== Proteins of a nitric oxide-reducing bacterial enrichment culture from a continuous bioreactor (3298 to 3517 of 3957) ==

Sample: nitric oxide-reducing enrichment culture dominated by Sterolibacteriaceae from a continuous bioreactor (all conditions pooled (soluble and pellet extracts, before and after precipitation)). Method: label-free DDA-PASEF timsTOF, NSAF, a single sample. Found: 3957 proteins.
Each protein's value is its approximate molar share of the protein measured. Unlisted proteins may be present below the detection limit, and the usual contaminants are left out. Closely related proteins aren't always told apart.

rank,gene_or_accession,protein_name,share (ppm)
3298,OEL88_01035,penicillin-binding protein 1A [bin5],20
3299,OEL83_00480,4-hydroxy-tetrahydrodipicolinate reductase [bin3],20
3300,OHM77_05335,30S ribosomal protein S12 methylthiotransferase accessory factor YcaO [bin1],20
3301,OHM77_10275,O-antigen ligase family protein [bin1],19
3302,OEL83_07385,lytic murein transglycosylase [bin3],19
3303,OEL20_14640,chromosome segregation protein SMC [bin2],19
3304,OEL83_12400,pyrroline-5-carboxylate reductase [bin3],19
3305,OHM77_02045,peptidoglycan-binding protein [bin1],19
3306,OEL49_10350,DNA topoisomerase III [bin7],19
3307,OEL90_00620,redox-regulated ATPase YchF [bin4],19
3308,OHM77_02290,TIGR04283 family arsenosugar biosynthesis glycosyltransferase [bin1],19
3309,OEL88_03625,bifunctional adenosylcobinamide kinase/adenosylcobinamide-phosphate guanylyltransferase [bin5],19
3310,OEL83_18775,acyl-CoA synthetase [bin3],19
3311,OEL20_02095,excinuclease ABC subunit UvrA [bin2],19
3312,OEL83_18705,lysine--tRNA ligase [bin3],19
3313,OEL83_14705,hypothetical protein [bin3],19
3314,OEL20_09370,phosphomannomutase/phosphoglucomutase [bin2],19
3315,OHM77_10245,glycosyltransferase family 9 protein [bin1],19
3316,OEL88_13590,flagellar brake protein [bin5],19
3317,OHM77_09700,YifB family Mg chelatase-like AAA ATPase [bin1],19
3318,OEL90_00190,30S ribosomal protein S2 [bin4],19
3319,OHM77_04720,site-specific integrase [bin1],19
3320,OEL83_05720,AAA family ATPase [bin3],19
3321,OEL88_07950,GspE/PulE family protein [bin5],19
3322,OEL49_16275,glutamate-5-semialdehyde dehydrogenase [bin7],19
3323,OEL20_02885,FAD/FMN-binding oxidoreductase [bin2],19
3324,OEL83_16015,rhodanese-like domain-containing protein [bin3],19
3325,OEL20_17400,ATP-binding protein [bin2],19
3326,OHM77_04645,FAD-dependent 5-carboxymethylaminomethyl-2-thiouridine(34) oxidoreductase MnmC [bin1],19
3327,OEL86_03295,molecular chaperone DnaJ [bin6],19
3328,OEL90_10470,glucose-1-phosphate adenylyltransferase [bin4],19
3329,OEL90_06450,carboxylating nicotinate-nucleotide diphosphorylase [bin4],19
3330,OHM77_05190,Uncharacterized protein,18
3331,OEL88_14260,aldolase/citrate lyase family protein [bin5],18
3332,OEL53_13900,ATP-dependent chaperone ClpB [bin8],18
3333,OHM77_09750,tRNA 2-thiocytidine(32) synthetase TtcA [bin1],18
3334,OEL86_14165,nitrate reductase cytochrome c-type subunit [bin6],18
3335,OEL20_06970,nitrate reductase cytochrome c-type subunit [bin2],18
3336,OEL49_00565,peptidylprolyl isomerase [bin7],18
3337,OEL88_14315,dihydrolipoyl dehydrogenase [bin5],18
3338,OEL88_01305,DUF1926 domain-containing protein [bin5],18
3339,OEL49_12225,PAS domain S-box protein [bin7],18
3340,OHM77_09120,Uncharacterized protein,18
3341,OEL83_16045,phenylacetate--CoA ligase [bin3],18
3342,OEL83_07785,transketolase [bin3],18
3343,OEL86_01245,phosphoribosylformylglycinamidine synthase [bin6],18
3344,OEL83_08710,IMP dehydrogenase [bin3],18
3345,OEL83_13535,ketol-acid reductoisomerase [bin3],18
3346,OEL83_01135,serine protein kinase PrkA [bin3],18
3347,OHM77_06490,phosphate-starvation-inducible PsiE family protein [bin1],18
3348,OEL49_04295,UDP-glucose/GDP-mannose dehydrogenase family protein [bin7],18
3349,OEL20_12460,threonine--tRNA ligase [bin2],18
3350,OEL88_11140,acetoacetyl-CoA reductase [bin5],18
3351,OEL86_03595,NADH-quinone oxidoreductase subunit NuoF [bin6],18
3352,OEL20_05995,NADH-quinone oxidoreductase subunit NuoF [bin2],18
3353,OEL83_14640,Hsp20/alpha crystallin family protein [bin3],18
3354,OHM77_02815,universal stress protein [bin1],18
3355,OHM77_09525,EAL domain-containing protein [bin1],18
3356,OEL53_14000,DsbA family protein [bin8],18
3357,OHM77_13515,lytic murein transglycosylase B [bin1],18
3358,OEL90_05210,flagellar biosynthesis protein FlhA [bin4],18
3359,OHM77_12190,Methanethiol S-methyltransferase,18
3360,OHM77_05065,exodeoxyribonuclease VII large subunit [bin1],18
3361,OEL86_15635,excinuclease ABC subunit UvrC [bin6],18
3362,OHM77_01480,ATP-binding cassette domain-containing protein [bin1],18
3363,OEL53_17415,EAL domain-containing protein [bin8],18
3364,OEL53_08595,nitrate reductase subunit alpha [bin8],18
3365,OEL83_07945,NADP-specific glutamate dehydrogenase [bin3],17
3366,OEL20_07115,signal recognition particle protein [bin2],17
3367,OEL83_00320,VWA domain-containing protein [bin3],17
3368,OEL86_10750,MotA/TolQ/ExbB proton channel family protein [bin6],17
3369,OHM77_07925,SAM-dependent methyltransferase [bin1],17
3370,OEL88_11770,excinuclease ABC subunit UvrA [bin5],17
3371,OHM77_08830,Uncharacterized protein,17
3372,OHM77_02065,VanZ family protein [bin1],17
3373,OEL53_01200,dissimilatory-type sulfite reductase subunit beta [bin8],17
3374,OEL83_16340,peptide chain release factor 1 [bin3],17
3375,OEL49_00295,adenosylcobalamin-dependent ribonucleoside-diphosphate reductase [bin7],17
3376,OEL83_08665,2-oxoacid:acceptor oxidoreductase subunit alpha [bin3],17
3377,OEL83_20255,methyl-accepting chemotaxis protein [bin3],17
3378,OEL83_11745,LL-diaminopimelate aminotransferase [bin3],17
3379,OHM77_10990,biotin synthase BioB [bin1],17
3380,OHM77_10435,Uncharacterized protein,17
3381,OEL83_05430,NAD(P)H:quinone oxidoreductase [bin3],17
3382,OEL90_00195,GTP-sensing pleiotropic transcriptional regulator CodY [bin4],17
3383,OEL90_12560,30S ribosomal protein S4 [bin4],17
3384,OEL90_13395,methylmalonyl-CoA carboxyltransferase [bin4],17
3385,OEL90_12645,50S ribosomal protein L24 [bin4],17
3386,OEL83_06015,BrnT family toxin [bin3],17
3387,OEL83_18910,hypothetical protein [bin3],17
3388,OHM77_06685,DUF2238 domain-containing protein [bin1],17
3389,OEL90_02770,histidine--tRNA ligase [bin4],17
3390,OHM77_06880,heavy metal sensor histidine kinase [bin1],17
3391,OEL90_09935,NAD(+) synthase [bin4],17
3392,OEL83_05665,hypothetical protein [bin3],17
3393,OEL83_17255,electron transfer flavoprotein subunit beta/FixA family protein [bin3],17
3394,OEL83_14500,hypothetical protein [bin3],17
3395,OEL86_12260,hydroxymethylbilane synthase [bin6],17
3396,OEL88_12970,protein-export chaperone SecB [bin5],17
3397,OHM77_01815,molybdenum cofactor guanylyltransferase [bin1],17
3398,OEL83_16295,4Fe-4S dicluster domain-containing protein [bin3],17
3399,OEL90_12990,PhzF family phenazine biosynthesis protein [bin4],17
3400,OHM77_10090,ATP-binding protein [bin1],17
3401,OEL83_18145,DUF1566 domain-containing protein [bin3],17
3402,OEL88_07845,thiosulfate oxidation carrier protein SoxY [bin5],17
3403,OEL20_08905,valine--tRNA ligase [bin2],17
3404,OEL86_12585,M23 family metallopeptidase [bin6],17
3405,OEL49_01745,protein translocase subunit SecF [bin7],17
3406,OHM77_12060,M23 family metallopeptidase [bin1],17
3407,OEL86_09220,efflux RND transporter periplasmic adaptor subunit [bin6],17
3408,OEL83_08280,protein-export chaperone SecB [bin3],17
3409,OEL20_17625,L-aspartate oxidase [bin2],17
3410,OEL49_12635,16S rRNA (cytosine(1402)-N(4))-methyltransferase RsmH [bin7],16
3411,OEL83_05455,M23 family metallopeptidase [bin3],16
3412,OHM77_03000,ABC transporter permease [bin1],16
3413,OHM77_08305,radical SAM protein [bin1],16
3414,OEL83_00045,hypothetical protein [bin3],16
3415,OEL20_14030,spermidine/putrescine ABC transporter substrate-binding protein [bin2],16
3416,OEL83_13000,flagellar biosynthesis protein FlhA [bin3],16
3417,OEL90_00185,translation elongation factor Ts [bin4],16
3418,OEL88_16785,sigma-54 dependent transcriptional regulator [bin5],16
3419,OHM77_13525,DUF58 domain-containing protein [bin1],16
3420,OEL83_01005,aspartate--tRNA ligase [bin3],16
3421,OEL86_02085,23S rRNA (uracil(1939)-C(5))-methyltransferase RlmD [bin6],16
3422,OEL83_19940,porphobilinogen synthase [bin3],16
3423,OEL86_17020,transcription-repair coupling factor [bin6],16
3424,OHM77_03865,polyhydroxyalkanoate synthesis repressor PhaR [bin1],16
3425,OEL49_08430,sigma-54 dependent transcriptional regulator [bin7],16
3426,OHM77_09075,ATP-binding protein [bin1],16
3427,OEL83_17260,acyl-CoA dehydrogenase family protein [bin3],16
3428,OHM77_07625,DNA primase [bin1],16
3429,OEL90_13545,adenine deaminase [bin4],16
3430,OHM77_10560,glycosyltransferase [bin1],16
3431,OEL53_07425,translational GTPase TypA [bin8],16
3432,OEL90_01620,hypothetical protein [bin4],16
3433,OHM77_01395,Eco57I restriction-modification methylase domain-containing protein [bin1],16
3434,OEL83_14475,DUF6448 family protein [bin3],16
3435,OEL83_16310,phosphohydrolase [bin3],16
3436,OEL88_02205,"UDP-N-acetylglucosamine 4,6-dehydratase (inverting) [bin5]",16
3437,OEL49_01225,cytochrome c4 [bin7],16
3438,OEL86_14445,ABC transporter substrate-binding protein [bin6],16
3439,OEL20_07875,ABC transporter substrate-binding protein [bin2],16
3440,OEL49_14740,ATP-dependent protease ATPase subunit HslU [bin7],16
3441,OEL86_17570,"pyruvate dehydrogenase (acetyl-transferring), homodimeric type [bin6]",16
3442,OEL20_02815,type I-C CRISPR-associated protein Cas7/Csd2 [bin2],16
3443,OEL90_00855,formate dehydrogenase subunit alpha [bin4],16
3444,OEL86_16365,methionine synthase [bin6],16
3445,OEL20_00420,polysaccharide biosynthesis protein [bin2],16
3446,OEL83_03470,NADP-specific glutamate dehydrogenase [bin3],16
3447,OEL20_17825,SPASM domain-containing protein [bin2],16
3448,OEL83_13215,endopeptidase La [bin3],16
3449,OHM77_01270,alpha/beta hydrolase [bin1],16
3450,OEL88_05385,NADH-quinone oxidoreductase subunit L [bin5],16
3451,OEL49_08620,bifunctional UDP-N-acetylglucosamine diphosphorylase/glucosamine-1-phosphate N-acetyltransferase GlmU [bin7],16
3452,OEL88_11795,BON domain-containing protein [bin5],16
3453,OEL83_00655,cytochrome ubiquinol oxidase subunit I [bin3],15
3454,OEL83_03095,"pyruvate, phosphate dikinase [bin3]",15
3455,OEL49_11870,aminomethyl-transferring glycine dehydrogenase [bin7],15
3456,OEL83_13925,aspartate/tyrosine/aromatic aminotransferase [bin3],15
3457,OHM77_11520,tRNA (guanine-N(7)-)-methyltransferase [bin1],15
3458,OEL88_05910,YbjN domain-containing protein [bin5],15
3459,OEL83_03850,universal stress protein [bin3],15
3460,OHM77_10065,helix-turn-helix transcriptional regulator [bin1],15
3461,OHM77_02570,6-phosphogluconolactonase [bin1],15
3462,OHM77_00140,site-specific integrase [bin1],15
3463,OEL49_05240,molybdopterin-guanine dinucleotide biosynthesis protein B [bin7],15
3464,OEL83_06500,pyruvate carboxylase [bin3],15
3465,OEL20_04530,ParA family protein [bin2],15
3466,OEL88_16880,"threonine ammonia-lyase, biosynthetic [bin5]",15
3467,OEL88_11425,pyridoxal phosphate-dependent aminotransferase [bin5],15
3468,OEL83_06590,RsbRD N-terminal domain-containing protein [bin3],15
3469,OEL20_07565,penicillin-binding protein 1A [bin2],15
3470,OHM77_03105,TIGR03862 family flavoprotein [bin1],15
3471,OHM77_08970,carbamoyltransferase HypF [bin1],15
3472,OHM77_02725,tyrosine-type recombinase/integrase [bin1],15
3473,OEL83_14775,FecR domain-containing protein [bin3],15
3474,OHM77_10095,cobalamin-binding protein [bin1],15
3475,OHM77_07560,zinc ABC transporter substrate-binding protein [bin1],15
3476,OEL49_08020,glutamine--tRNA ligase/YqeY domain fusion protein [bin7],15
3477,OEL83_12465,phosphoribosylaminoimidazolesuccinocarboxamide synthase [bin3],15
3478,OEL83_17835,ABC transporter permease [bin3],15
3479,OEL88_05130,NAD(P)H-dependent oxidoreductase subunit E [bin5],15
3480,OEL83_13150,acyltransferase [bin3],15
3481,OHM77_02355,ABC transporter permease [bin1],15
3482,OEL20_19860,porin [bin2],15
3483,OEL88_07710,outer membrane protein transport protein [bin5],15
3484,OEL88_01235,TRAP transporter substrate-binding protein [bin5],15
3485,OHM77_01790,lysophospholipid transporter LplT [bin1],15
3486,OEL88_05885,DNA helicase RecQ [bin5],15
3487,OHM77_05325,ABC-F family ATPase [bin1],15
3488,OHM77_12585,glycosyltransferase family 39 protein [bin1],15
3489,OHM77_02410,type II toxin-antitoxin system VapC family toxin [bin1],14
3490,OEL83_08330,dihydroorotase [bin3],14
3491,OEL49_16090,DNA polymerase III subunit alpha [bin7],14
3492,OEL83_17645,OmpA family protein [bin3],14
3493,OEL86_18615,erythromycin esterase family protein [bin6],14
3494,OHM77_12125,MBL fold metallo-hydrolase [bin1],14
3495,OHM77_07800,radical SAM family heme chaperone HemW [bin1],14
3496,OEL49_12585,D-alanine--D-alanine ligase [bin7],14
3497,OEL49_03855,PAS domain S-box protein [bin7],14
3498,OEL86_11755,recombinase RecT [bin6],14
3499,OEL83_09335,methyl-accepting chemotaxis protein [bin3],14
3500,OEL86_10995,ATP-binding protein [bin6],14
3501,OHM77_08895,HlyD family efflux transporter periplasmic adaptor subunit [bin1],14
3502,OHM77_01925,YaeQ family protein [bin1],14
3503,OEL83_05235,hypothetical protein [bin3],14
3504,OEL88_11145,beta-ketoacyl-ACP reductase [bin5],14
3505,OEL90_13415,methylmalonyl-CoA mutase family protein [bin4],14
3506,OEL83_16755,2-oxoacid:acceptor oxidoreductase family protein [bin3],14
3507,OHM77_08490,tRNA glutamyl-Q(34) synthetase GluQRS [bin1],14
3508,OEL88_01970,carbohydrate kinase family protein [bin5],14
3509,OEL90_04690,pyruvate:ferredoxin (flavodoxin) oxidoreductase [bin4],14
3510,OHM77_10525,glycosyltransferase family 39 protein [bin1],14
3511,OEL83_10640,S-methyl-5'-thioadenosine phosphorylase [bin3],14
3512,OHM77_10300,BPSS1780 family membrane protein [bin1],14
3513,OEL86_16525,"threonine ammonia-lyase, biosynthetic [bin6]",14
3514,OEL86_03370,glutamine-hydrolyzing carbamoyl-phosphate synthase small subunit [bin6],14
3515,OEL53_12900,DUF2971 domain-containing protein [bin8],14
3516,OHM77_03010,transglycosylase SLT domain-containing protein [bin1],14
3517,OEL88_11935,M23 family metallopeptidase [bin5],14